trp-3 Tryptophan synthase in Neurospora crassa

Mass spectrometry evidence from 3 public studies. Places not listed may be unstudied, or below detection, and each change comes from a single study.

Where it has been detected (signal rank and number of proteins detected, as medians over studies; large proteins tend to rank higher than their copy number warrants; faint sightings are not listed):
• cultured cells — #280 of 3200 (2 studies, 240 to 320)
• mycelium — #370 of 3600 (1 study)
• conidia — #460 of 3600 (1 study)